== Homo sapiens MT2A Metallothionein-2 [P02795] ==

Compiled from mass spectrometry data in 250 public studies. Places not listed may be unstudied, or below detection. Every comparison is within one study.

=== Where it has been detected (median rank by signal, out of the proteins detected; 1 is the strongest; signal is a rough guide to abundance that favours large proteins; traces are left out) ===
- pancreatic stellate cells: no. 7 of 1000 (1 study)
- intestine: no. 11 of 2200 (1 study)
- PANC-1 and stellate cell co-culture: no. 39 of 2200 (1 study)
- MD55A3 cells: no. 120 of 7700 (1 study)
- BEAS-2B cells: no. 70 of 2500 (1 study)
- head and neck squamous cell carcinoma tumor: no. 150 of 9200 (1 study)
- kidney organoids: no. 100 of 4200 (1 study)
- bone marrow mesenchymal progenitor cells: no. 100 of 3500 (1 study)
- Caki-1 cells: no. 61 of 1200 (1 study)
- myotubes: no. 94 of 2500 (1 study)
- Panc-1 cells: no. 170 of 5900 (4 studies, 62 to 1100)
- NT2 cells: no. 100 of 2200 (1 study)
- EBC-1 cells: no. 200 of 7100 (1 study)
- synovial fibroblasts: no. 120 of 2200 (1 study)
- Panc 10.05 cells: no. 200 of 5500 (1 study)
- HMC3 cells: no. 240 of 8200 (1 study)
- trophectoderm-like cells: no. 280 of 8600 (1 study)
- MCF10A cells: no. 290 of 4900 (4 studies, 38 to 790)
- low-grade serous ovarian carcinoma cell lines: no. 340 of 5500 (1 study)
- LX-2 cells: no. 430 of 7300 (2 studies, 180 to 690)
- BJ-5ta cells: no. 410 of 6400 (1 study)
- retina: no. 240 of 2100 (1 study)
- SW1990 cells: no. 460 of 7000 (1 study)
- HEL cells: no. 410 of 5500 (1 study)
- tumor pericytes: no. 450 of 5600 (1 study)
- luminal progenitor cells: no. 460 of 5800 (1 study)
- H441 cells: no. 450 of 5500 (2 studies, 280 to 630)
- N/TERT keratinocytes: no. 430 of 4700 (1 study)
- cultured breast cell line: no. 540 of 6900 (1 study)
- Patu-T cells: no. 350 of 2800 (1 study)
- foreskin fibroblasts: no. 500 of 4800 (1 study)
- BJ fibroblasts: no. 380 of 2500 (1 study)
- DKFZ-BT40 cells: no. 570 of 5600 (1 study)
- OVCAR-8 cells: no. 600 of 6000 (1 study)
- LM2 cells: no. 680 of 7400 (1 study)
- tumor interstitial fluid: no. 380 of 2200 (1 study)
- MelJuSo cells: no. 660 of 6700 (1 study)
- MIA PaCa-2 cells: no. 610 of 5600 (6 studies, 41 to 4000)
- renal proximal tubular epithelial cells (Homo sapiens with BK polyomavirus): no. 710 of 7500 (1 study)
- renal proximal tubular epithelial cells: no. 730 of 7500 (1 study)
- HPNE cells: no. 460 of 2600 (2 studies, 190 to 720)
- lymphoma cell lines: no. 860 of 9100 (1 study)
- mesenchymal stem cells: no. 820 of 6900 (2 studies, 190 to 1400)
- DKFZ-BT66 cells: no. 760 of 5700 (1 study)
- brain microvascular endothelial cells: no. 730 of 4900 (5 studies, 220 to 3200)
- umbilical vein endothelial cells: no. 810 of 5900 (2 studies, 100 to 1500)
- visceral adipose tissue: no. 430 of 1600 (1 study)
- NALM-6 cells: no. 1000 of 8100 (1 study)
- MRC-5 cells (Homo sapiens with Simian adenovirus Y25 with Severe acute respiratory syndrome coronavirus 2): no. 880 of 5900 (1 study)
- Merkel cell carcinoma xenograft tumor (Homo sapiens with Mus musculus): no. 1200 of 11000 (1 study)
- RPE1 cells: no. 770 of 4300 (2 studies, 97 to 1400)
- hTERT RPE-1 cells: no. 1100 of 7800 (2 studies, 45 to 2100)
- ascending colon: no. 580 of 2300 (1 study)
- SK-BR-3 cells: no. 850 of 4500 (2 studies, 830 to 860)
- adipose-derived stem cells: no. 720 of 3100 (1 study)
- hippocampus: no. 840 of 4100 (2 studies, 440 to 1200)
- UM-UC-3 cells: no. 960 of 5200 (1 study)
- SW480 and SW620 cells: no. 880 of 3700 (1 study)
- MRC-5 cells: no. 1100 of 5900 (1 study)
- NCI-H660 cells: no. 1500 of 9500 (1 study)
- HFFF-TERT fibroblasts: no. 1300 of 6900 (2 studies, 740 to 1800)
- bronchoalveolar lavage fluid: no. 710 of 2000 (1 study)
- PSN1 cells: no. 1500 of 8900 (1 study)
- OCI cells: no. 870 of 2900 (1 study)
- HFFF-TERT fibroblasts (Homo sapiens with Vaccinia virus): no. 1400 of 6900 (2 studies, 740 to 2000)
- OKF6/TERT1 cells: no. 1100 of 4100 (1 study)
- uterine fluid: no. 860 of 2400 (1 study)
- DLD-1 cells: no. 1400 of 6600 (3 studies, 460 to 1500)
- fibroblasts (Homo sapiens with Murine respirovirus): no. 1500 of 7300 (1 study)
- NT2-D1 cells: no. 1300 of 5000 (1 study)
- gastric cancer cell lines: no. 1600 of 7500 (1 study)
- granulosa cells: no. 1200 of 4200 (2 studies, 970 to 1400)
- MO3.13 cells: no. 870 of 2000 (1 study)
- U-87 MG cells: no. 1800 of 7900 (2 studies, 720 to 2800)
- BT-549 cells: no. 1500 of 5400 (2 studies, 74 to 2900)
- NBL-S cells: no. 1300 of 3900 (1 study)
- ReN-derived astrocytes: no. 1000 of 2300 (1 study)
- 1BR3-hTERT cells: no. 1800 of 7400 (1 study)
- breast: no. 1600 of 5900 (1 study)
- C-28/I2 cells: no. 1300 of 3800 (1 study)
- LNCaP cells: no. 1700 of 6100 (2 studies, 1600 to 1800)
- U2OS cells: no. 1700 of 6500 (6 studies, 17 to 4900)
- bladder cancer cell lines: no. 1500 of 4900 (1 study)
- pancreatic cancer cells: no. 1800 of 7000 (2 studies, 130 to 3500)
- T24 cells: no. 1700 of 5700 (1 study)
- lung microvascular endothelial cells: no. 1500 of 4600 (1 study)
- HCA2 fibroblasts: no. 1100 of 2000 (1 study)
- Kasumi-1 cells: no. 1500 of 3600 (2 studies, 950 to 2000)
- embryoid bodies: no. 1700 of 4700 (1 study)
- NLF cells: no. 1500 of 3600 (1 study)
- A375 cells: no. 2100 of 7100 (4 studies, 350 to 3600)
- SUIT-2.028 cells: no. 1100 of 1700 (1 study)
- iPSC-derived macrophages: no. 2500 of 9100 (1 study)
- Tig120 fibroblasts: no. 1600 of 3500 (1 study)
- fibroblasts (Homo sapiens with human cytomegalovirus): no. 2200 of 6600 (1 study)
- SK-MEL-28 cells: no. 1500 of 3100 (1 study)
- RKO cells: no. 2200 of 6600 (4 studies, 300 to 2900)
- cultured adipocytes: no. 2100 of 6000 (1 study)
- myospheres: no. 1300 of 2500 (1 study)
- endothelial cells: no. 1800 of 4300 (1 study)
- pericytes (Homo sapiens with Human immunodeficiency virus 1 with Severe acute respiratory syndrome coronavirus 2): no. 2200 of 6500 (1 study)
- colon mucosa: no. 1600 of 3300 (1 study)
- hippocampal graft (Homo sapiens with Mus musculus): no. 2400 of 7600 (1 study)
- MOLT-4 cells: no. 2000 of 5000 (1 study)
- kidney tubular epithelial cells: no. 2700 of 9200 (1 study)
- dermal fibroblasts: no. 2200 of 6200 (4 studies, 92 to 3200)
- meibomian gland carcinoma cells: no. 1800 of 3800 (1 study)
- HepaRG cells: no. 1400 of 2200 (1 study)
- thyroid: no. 1300 of 1900 (1 study)
- SW620 cells: no. 2600 of 7900 (1 study)
- coronary artery endothelial cells: no. 1700 of 3100 (1 study)
- skeletal muscle myotubes: no. 1700 of 3300 (1 study)
- KBM-7 cells: no. 2600 of 7500 (1 study)
- Capan-2 cells: no. 2200 of 4900 (1 study)
- U937 cells: no. 2500 of 6400 (1 study)
- K562 cells: no. 2600 of 7000 (5 studies, 750 to 3500)
- HSC-6 cells: no. 1800 of 3200 (1 study)
- internal thoracic artery endothelial cells: no. 1800 of 3000 (1 study)
- adrenal gland: no. 2600 of 6300 (1 study)
- urothelial cells: no. 2900 of 7500 (1 study)
- primary hepatocytes: no. 2500 of 5400 (2 studies, 2000 to 3000)
- urothelial cells (Homo sapiens with BK polyomavirus): no. 3000 of 7500 (1 study)
- HepG2 cells: no. 3000 of 7700 (5 studies, 680 to 5000)
- CD34+ hematopoietic stem/progenitor cells: no. 2900 of 7000 (1 study)
- U1 cells (Homo sapiens with Human immunodeficiency virus 1): no. 2800 of 6400 (1 study)
- lung tumor: no. 2400 of 4700 (1 study)
- A549 cells (Homo sapiens with Human adenovirus C serotype 5): no. 2600 of 5600 (1 study)
- pericytes (Homo sapiens with Severe acute respiratory syndrome coronavirus 2): no. 2900 of 6500 (1 study)
- astrocytes (Homo sapiens with Severe acute respiratory syndrome coronavirus 2): no. 2700 of 5600 (1 study)
- A673 cells: no. 2900 of 6300 (1 study)
- adipocytes: no. 2000 of 3000 (1 study)
- placental villi: no. 2100 of 3200 (1 study)
- premotor cortex: no. 2300 of 3700 (1 study)
- astrocytes: no. 2800 of 5600 (1 study)
- HFFF2 cells (Homo sapiens with Human betaherpesvirus 5): no. 3200 of 6800 (1 study)
- HUVEC: no. 3000 of 6300 (2 studies, 3000 to 3100)
- HFFF2 cells: no. 3200 of 6700 (1 study)
- placental villi (Homo sapiens with Zika virus): no. 2200 of 3200 (1 study)
- A549 cells: no. 3100 of 6200 (12 studies, middle half 810 to 3600)
- aortic smooth muscle cells: no. 2900 of 5300 (1 study)
- melanoma cells: no. 3500 of 7400 (1 study)
- GSC456 glioblastoma stem cells: no. 3400 of 7000 (1 study)
- synovial membrane: no. 3400 of 7000 (1 study)
- A549 cells (Homo sapiens with Simian adenovirus Y25 with Severe acute respiratory syndrome coronavirus 2): no. 3300 of 6400 (1 study)
- gingival fibroblasts (Homo sapiens with Human alphaherpesvirus 1): no. 3000 of 5200 (1 study)
- ARPE-19 cells: no. 3800 of 8300 (1 study)
- cholangiocytes: no. 3700 of 7500 (1 study)
- pancreatic neuroendocrine neoplasm: no. 3700 of 7000 (1 study)
- colon: no. 3100 of 4800 (1 study)
- HFFF-TERT fibroblasts (Homo sapiens with Human betaherpesvirus 5): no. 3800 of 7000 (2 studies, 3500 to 4000)
- SNU-423 cells: no. 3800 of 6600 (1 study)
- GAMG cells: no. 4000 of 7000 (2 studies, 3200 to 4800)
- HFFF-TERT fibroblasts (Homo sapiens with human cytomegalovirus): no. 4100 of 7300 (1 study)
- lung adenocarcinoma cells: no. 4100 of 7100 (2 studies, 2300 to 6000)
- astrocytes (Homo sapiens with Human immunodeficiency virus 1 with Severe acute respiratory syndrome coronavirus 2): no. 3700 of 5600 (1 study)
- HaCaT cells: no. 4400 of 7500 (2 studies, 3600 to 5100)
- pericytes: no. 4100 of 6500 (1 study)
- HaCaT cells (Homo sapiens with Human alphaherpesvirus 1): no. 4200 of 6600 (1 study)
- mammary xenograft tumor (Homo sapiens with Mus musculus): no. 4800 of 8100 (1 study)
- THP-1 macrophages: no. 4600 of 7100 (1 study)
- N/TERT-1 keratinocytes: no. 4600 of 6900 (1 study)
- ovarian tumor: no. 5300 of 8900 (1 study)
- THP-1 macrophages (Homo sapiens with Vaccinia virus): no. 4900 of 7200 (1 study)
- A2780 cells: no. 5000 of 7300 (1 study)
- SNU-C5 cells: no. 5300 of 8000 (1 study)
- SNU-C5 cells (Homo sapiens with Escherichia coli): no. 5900 of 9100 (1 study)

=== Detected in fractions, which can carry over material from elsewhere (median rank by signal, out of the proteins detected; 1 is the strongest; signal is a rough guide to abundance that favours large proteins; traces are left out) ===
- engineered vascular tissue, soluble extract: no. 110 of 8100 (1 study)
- liver, RIPA-soluble fraction: no. 66 of 2200 (1 study)
- pancreatic ductal adenocarcinoma cells, secretome: no. 100 of 3100 (1 study)
- liver, RIPA-insoluble fraction: no. 84 of 1600 (1 study)
- MDA-MB-231 cells, perchloric acid-soluble fraction: no. 69 of 540 (1 study)
- cardiac fibroblasts, culture medium: no. 41 of 160 (1 study)
- MDA-MB-231 cells, extracellular vesicles: no. 200 of 1500 (2 studies, 160 to 240)
- MDA-MB-231 cells, membranes: no. 350 of 4300 (1 study)
- MDA-MB-231 cells, culture medium: no. 320 of 3000 (1 study)
- MDA-MB-231 cells, cytosol: no. 510 of 4200 (1 study)
- fibroblasts, cytosol (Homo sapiens with Murine respirovirus): no. 640 of 5900 (1 study)
- BJ fibroblasts, protein aggregates: no. 320 of 1500 (1 study)
- dental pulp stem cells, culture medium: no. 430 of 2300 (1 study)
- bone marrow mesenchymal stromal cells, culture medium: no. 430 of 1900 (1 study)
- hippocampus, lysis buffer extract: no. 670 of 4300 (1 study)
- fibroblasts, cytosol: no. 820 of 6100 (1 study)
- engineered vascular tissue, ECM-enriched extract (guanidine): no. 950 of 7800 (1 study)
- mesenchymal stromal cells, extracellular vesicles: no. 530 of 2200 (1 study)
- brain microvascular endothelial cells, extracellular vesicles: no. 860 of 2900 (1 study)

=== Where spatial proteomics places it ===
- cytosol: U2OS cells, HEK293 cells, SGBS preadipocytes

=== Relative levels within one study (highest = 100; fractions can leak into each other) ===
- thyroid cancer cells 100, pleura cancer cell lines 80, central nervous system cancer cell lines 59, upper aerodigestive tract cancer cell lines 33, down to bone cancer cell lines 5
- CAL-33 cells 100, SK-N-AS cells 25, Jurkat cells 16, HEK293T cells 6
- RPE1 cells 100, U2OS cells 52, HCT116 cells 15, HEK293T cells 2
- MIA PaCa-2 cells 100, Panc 10.05 cells 39, SW1990 cells 22, PANC-1 cells 6, down to AsPC-1 cells 1
- GIN28 cells 100, GIN31 cells 48, GIN8 cells 37, astrocytes 23
- pancreatic stellate cells 100, PANC-1 and stellate cell co-culture 21, PANC-1 cells 14
- MCF10A cells 100, MDA-MB-231 cells 62, BT-549 cells 44

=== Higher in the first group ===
- dexamethasone (1 µM, 48 h) vs untreated — human A549 lung adenocarcinoma cells — 4.1-fold (n=4)
- nsp15 H235A EndoU mutant vs wild-type SARS-CoV-2 (48 h) — human stem cell-derived lung alveolar type II epithelial cells — 7.1-fold (n=3)
- nsp15 H235A EndoU mutant vs wild-type SARS-CoV-2 (72 h) — human stem cell-derived lung alveolar type II epithelial cells — 12-fold (n=3)
- nsp15 K290A EndoU mutant vs wild-type SARS-CoV-2 (72 h) — human stem cell-derived lung alveolar type II epithelial cells — 11-fold (n=3)
- 1 µM CdCl2 (24 h) vs untreated — human BEAS-2B bronchial epithelial cells — 8.7-fold (n=6)
- 2.5 µM CdCl2 (24 h) vs untreated — human BEAS-2B bronchial epithelial cells — 9.1-fold (n=6)
- 5 µM CdCl2 (24 h) vs untreated — human BEAS-2B bronchial epithelial cells — 5.8-fold (n=6)
- myr-BRC4 (5 µM, 24 h) vs untreated — human BxPC-3 pancreatic carcinoma cells — 4.7-fold (n=3)
- RS-35d (20 µM, 24 h) vs DMSO vehicle — human BxPC-3 pancreatic ductal adenocarcinoma cells — 15-fold (n=3)
- ERRα shRNA knockdown vs control shRNA — human Caki-1 clear cell renal carcinoma cells — 2.1-fold (n=3)
- 1000 U interferon-beta vs vehicle at time point 7 — primary human CD4 T cells — 4.8-fold (n=4)
- Torin vs DMSO — cultured human cells (FamC set) — 1.5-fold (n=4)
- rosiglitazone vs solvent control — adipocytes differentiated in culture from stromal vascular fraction cells of human subcutaneous adipose tissue — 10-fold (n=7)
- Sendai virus (6 h) vs uninfected — human fibroblast cells — 1.3-fold (n=2)
- Sendai virus (8 h) vs uninfected — human fibroblast cells — 1.8-fold (n=2)
- HSV-1 infection 36 h vs 0 h — human gingival fibroblasts cultured in vitro — 1.7-fold (n=3)
- HSV-1 infection 72 h vs 0 h — human gingival fibroblasts cultured in vitro — 2-fold (n=3)
- auxin-induced UPF1 depletion (24 h) vs DMSO — human HCT116 cells with auxin-inducible degron-tagged UPF1 — 1.5-fold (n=4)
- JMJD5 knockout vs wild type — human HepG2 cells — 3.4-fold (n=3)
- day 17 of differentiation vs day 0 — human induced pluripotent stem cells differentiated into keratinocytes in culture — 61-fold (n=5)
- LPS (24 h) vs unstimulated — human iPSC-derived macrophages (KOLF2 line) differentiated in culture — 6.2-fold (n=3)
- erdafitinib-resistant vs parental — human JMSU1 bladder cancer cells — 1.7-fold (n=3)
- chronic BRAF-inhibitor resistant vs parental, both DMSO-treated — human K029A melanoma cells — 9.8-fold (n=3)
- pitavastatin plus GGPP vs pitavastatin alone, in BRAF-inhibitor resistant cells — human K029A melanoma cells — 2.5-fold (n=3)
- imatinib-resistant ImR vs parental K562, both drug-free — human K562 chronic myeloid leukemia cells and their imatinib-resistant derivative ImR — 2.6-fold (n=4)
- severe alcohol-related hepatitis vs alcohol-related cirrhosis — RIPA-insoluble protein fraction of human liver tissue — 2.6-fold (n=11)
- lung tumor vs normal tumor-adjacent tissue — lung tissue of non-small cell lung cancer patients — 3-fold (n=25)
- squamous cell carcinoma vs adenocarcinoma — early-stage non-small cell lung cancer tumours — 1.7-fold (n=32)
- large cell neuroendocrine carcinoma vs adenocarcinoma — early-stage non-small cell lung cancer tumours — 1.5-fold (n=10)
- IFNγ (250 U/ml, 48 h) vs untreated — human MD55A3 melanoma cells — 4.8-fold (n=2)
- JPH203 plus MK-2206 vs JPH203 alone — human MIA PaCa-2 pancreatic cancer cells — 2-fold (n=3)
- M1 polarization (LPS + IFN-gamma) vs M2 polarization (IL-4 + IL-13) — in vitro polarized macrophages derived from blood monocytes of healthy donors — 8.8-fold (n=3)
- ATG9A knockout vs sgGAL4 control — human OVCAR-8 ovarian cancer cells — 1.9-fold (n=3)
- day 18 vs day 0 of neuronal induction, 3D culture — human ReNcell neural stem cells differentiated into neurons — 1.7-fold (n=2)
- enlarged cells vs contact-inhibited cells, both in palbociclib for 6 days — human RPE1 cells arrested in G1 with palbociclib — 1.7-fold (n=3)
- lapatinib plus human serum vs lapatinib alone — human SK-BR-3 breast cancer cells — 1.9-fold (n=2)
- IFNγ priming vs no priming, both infected with EPEC-0 for 2 h — human SNU-C5 colorectal cancer cells — 1.6-fold (n=2)
- Bardoxolone vs DMSO — human U2OS cells — 1.5-fold (n=4)
- 100 mM ethanol for 48 h vs untreated — human VL-17A cells (HepG2 derivative overexpressing alcohol dehydrogenase and CYP2E1) — 2.1-fold (n=5)

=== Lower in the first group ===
- ITM2B knockdown vs control — migrasomes purified from human 786-O renal carcinoma cells — 2.5-fold (n=3)
- actinomycin D + nutlin-3a vs untreated — human A549 lung carcinoma cells (lysate) — 13-fold (n=3)
- osteogenic induction for 14 days vs growth medium (day 0), mock control cells — human ASC/TERT1 adipose-derived mesenchymal stem cells carrying an empty vector — 4.6-fold (n=3)
- osteogenic induction for 14 days vs growth medium (day 0), control shRNA cells — human ASC/TERT1 adipose-derived mesenchymal stem cells carrying a control shRNA vector — 8.1-fold (n=3)
- BT-549 triple-negative breast cancer cells vs non-tumorigenic MCF-10A cells — human BT-549 breast cancer cells vs human MCF-10A breast epithelial cells — 2.2-fold (n=9)
- FBL knockdown vs scrambled control, 48 h — cultured human cells — 1.8-fold (n=3)
- FBL knockdown vs scrambled control, 96 h — cultured human cells — 3.4-fold (n=3)
- STM METTL3 inhibitor vs DMSO — cultured human cells — 1.5-fold (n=4)
- SBDS siRNA vs AllStars control siRNA, 4 days — human foreskin fibroblast line hFF — 1.4-fold (n=3)
- BRG1 knockout after 8 months vs early time point — human HCT116 colorectal cancer cells — 2.5-fold (n=2)
- indisulam (24 h) vs DMSO — human HCT116 cells — 1.6-fold (n=6)
- MG132 vs DMSO in complete medium — human HEK293T cells — 2.9-fold (n=4)
- MG132 vs DMSO in cysteine-free medium — human HEK293T cells — 2.6-fold (n=4)
- PNPLA3-I148M vs wild-type PNPLA3 — human Hep3B hepatoma cells with endogenous PNPLA3 (HiBiT-tagged) — 1.3-fold (n=8)
- PNPLA3-I148M vs wild-type PNPLA3, both treated with oleic acid for 16 h — human Hep3B hepatoma cells with endogenous PNPLA3 (HiBiT-tagged) — 1.8-fold (n=8)
- PRMT6 knockout vs none, both in JMJD5 knockout cells — human HepG2 cells — 3.7-fold (n=3)
- vaccinia virus vs mock, both with AraC for 6 h — human HFFF-TERT fibroblasts — 1.3-fold (n=3)
- MG132 (from 2 h after infection) vs no MG132, in vaccinia virus infection at 12 h — human HFFF-TERT fibroblasts — 2.3-fold (n=3)
- MVA infection with cytosine arabinoside (18 h) vs mock-infected — human HFFF-TERT telomerase-immortalised foreskin fibroblasts — 1.4-fold (n=2)
- iPSC 201B7 vs parental dermal fibroblasts — human induced pluripotent stem cells 201B7 vs human dermal fibroblasts HDF1388 in culture — 56-fold (n=3)
- pitavastatin (24 h) vs DMSO, in BRAF-inhibitor resistant cells — human K029A melanoma cells — 2.3-fold (n=3)
- 10-fold excess cysteine vs complete medium (24 h) — human K562 cells — 18-fold (n=4)
- PUM2 siRNA vs non-targeting siRNA — human KGN granulosa tumor cells — 2.5-fold (n=3)
- differentiation day 1 (24 h) vs proliferating myoblasts (day -1) — immortalized human KM155C25 skeletal muscle satellite cells — 1.7-fold (n=3)
- differentiation day 2 (48 h) vs proliferating myoblasts (day -1) — immortalized human KM155C25 skeletal muscle satellite cells — 2.6-fold (n=3)
- differentiation day 3 (72 h) vs proliferating myoblasts (day -1) — immortalized human KM155C25 skeletal muscle satellite cells — 4.2-fold (n=3)
- differentiation day 4 (96 h) vs proliferating myoblasts (day -1) — immortalized human KM155C25 skeletal muscle satellite cells — 5.4-fold (n=3)
- long-term estrogen deprivation vs parental regular medium — human MCF7 breast cancer cells — 2.3-fold (n=3)
- palbociclib (7 days) vs DMSO, in serum-containing medium — human MDA-MB-231 breast cancer cells — 1.4-fold (n=2)
- palbociclib (7 days) vs DMSO, serum-free medium for the last 24 h — human MDA-MB-231 breast cancer cells — 1.9-fold (n=3)
- TR-57 (150 nM, 48 h) vs DMSO vehicle — human MDA-MB-231 triple-negative breast cancer cells — 2.3-fold (n=11)
- MDA-MB-231 triple-negative breast cancer cells vs non-tumorigenic MCF-10A cells — human MDA-MB-231 breast cancer cells vs human MCF-10A breast epithelial cells — 1.6-fold (n=9)
- day 2 vs day 0 of adipogenic induction, no inhibitor — human mesenchymal stem cells during induced adipogenic differentiation — 3.1-fold (n=3)
- JPH203 vs untreated — human MIA PaCa-2 pancreatic cancer cells — 2.7-fold (n=3)
- SETDB1 knockdown vs control siRNA, untreated — conditioned medium of immortalized Duchenne muscular dystrophy human myotubes — quantified only in siCTL (n=3)
- PRLX-93936 (500 nM, 10 h) vs DMSO — human PANC-1 pancreatic cancer cells — 6.1-fold (n=3)
- RMC-7977 (168 h) vs DMSO — human PANC-1 pancreatic cancer cells — 2.5-fold (n=3)
- 500 nM brequinar (7 days) vs DMSO — human PaTu-8902 pancreatic cancer cells — 2.1-fold (n=3)
- 5 uM brequinar (7 days) vs DMSO — human PaTu-8902 pancreatic cancer cells — 6.7-fold (n=3)
- day 8 vs day 0 of neuronal induction, 2D culture — human ReNcell neural stem cells differentiated into neurons — 1.4-fold (n=2)
- palbociclib alone (enlarged) vs palbociclib plus Torin1 for 6 days — human RPE1 cells arrested in G1 with palbociclib — 1.3-fold (n=3)
- rosiglitazone vs DMSO (8 days) — in vitro differentiated human SGBS adipocytes — 1.5-fold (n=3)
- 10 µM TBBPS vs DMSO (8 days) — in vitro differentiated human SGBS adipocytes — 3.2-fold (n=4)
- retinoic acid in 10% FBS for 6 days vs undifferentiated — human SH-SY5Y neuroblastoma cells — 1.5-fold (n=3)
- retinoic acid then retinoic acid plus TPA in 10% FBS for 6 days vs undifferentiated — human SH-SY5Y neuroblastoma cells — 1.8-fold (n=3)
- 10-fold excess cysteine vs complete medium (24 h) — human SKBR3 cells — 14-fold (n=3)
- SW620 vs SW480 cells — human SW620 colorectal adenocarcinoma cells vs human SW480 colorectal adenocarcinoma cells — 1.6-fold (n=3)
- 2% DMSO vs N2B27 medium without DMSO — human naive pluripotent stem cells differentiated in 2D culture toward trophectoderm — 1.8-fold

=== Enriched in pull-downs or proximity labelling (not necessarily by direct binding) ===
- APEX2-ULK1 vs APEX2 alone, both with FIP200 siRNA — APEX2 proximity-labelling streptavidin pull-downs from human HEK293 Flp-In T-REx cells — 2.7-fold (n=3)
- miniTurbo-mCherry-p62 proximity labelling vs mCherry-p62 without miniTurbo — streptavidin pull-downs of biotinylated proteins from human RPE1 cells stably expressing mCherry-p62 — 5.8-fold (n=4)
- GFP-VPS4a pull-down vs GFP control pull-down — anti-GFP pull-downs from human U2OS cells — 37-fold (n=3)

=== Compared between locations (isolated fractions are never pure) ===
- nucleus vs cytosol, resting cells — Homo sapiens CD4+ T cells — 22-fold lower (n=3)
- membrane/organelle fraction vs cytosol, resting cells — Homo sapiens CD4+ T cells — 7.8-fold lower (n=3)
- subacromial bursa vs supraspinatus tendon — Homo sapiens — 2.3-fold lower (n=7)

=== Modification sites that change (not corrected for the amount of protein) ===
- K51 acetylation (P02795): MS-275 (3 µM, 24 h) vs untreated — human HAP1 cells — 1.3-fold higher (n=3)
- K51 acetylation (P02795): HDAC3 knockout with catalytically inactive HDAC3 vs wild type — human HAP1 cells — 1.9-fold lower (n=3)
- K56 acetylation (P02795): HDAC3 knockout with catalytically inactive HDAC3 vs wild type — human HAP1 cells — 2-fold lower (n=3)
- K56 acetylation (P02795): KANSL2 knockout vs wild type — human JJN3 multiple myeloma cells — 3.4-fold lower (n=4)
- S58 phosphorylation (P02795): MRTX1257 (24 h) vs DMSO — human MIA PaCa-2 pancreatic cancer cells — 1.5-fold higher (n=4)
- S58 phosphorylation (P02795): vvDD-IL2 vaccinia virus infection vs mock — human PANC-1 pancreatic carcinoma cells — 2.4-fold lower (n=4)